clpP – ATP-dependent Clp protease proteolytic subunit, Glycine max

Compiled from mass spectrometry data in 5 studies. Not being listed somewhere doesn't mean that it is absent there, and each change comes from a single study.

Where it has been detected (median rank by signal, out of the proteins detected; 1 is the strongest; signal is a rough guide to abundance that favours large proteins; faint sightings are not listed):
* leaf [no. 840 of 4500 (2 studies, 710 to 970)]
* root [no. 1800 of 5500 (1 study)]
* alternative protein food [no. 1800 of 4300 (1 study)]

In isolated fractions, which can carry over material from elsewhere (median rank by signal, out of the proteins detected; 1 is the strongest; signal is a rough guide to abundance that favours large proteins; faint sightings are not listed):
* root nodule, mitochondria [no. 740 of 2600 (1 study)]